Title: trpD (Anthranilate phosphoribosyltransferase) in Helicobacter pylori [Q9ZJU7]

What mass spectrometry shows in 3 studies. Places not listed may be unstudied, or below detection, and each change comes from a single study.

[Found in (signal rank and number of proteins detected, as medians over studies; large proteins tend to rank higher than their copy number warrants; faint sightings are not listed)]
• cultured cells	no. 1200 of 1900 (2 studies, 660 to 1700)

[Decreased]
• shaving supernatant of live Helicobacter pylori strain J99 cells; trypsin shaving vs no trypsin, 10 min, unfixed cells: 2.3x (n=4)
• shaving supernatant of live Helicobacter pylori strain J99 cells; trypsin shaving vs no trypsin, 20 min, unfixed cells: 1.8x (n=4)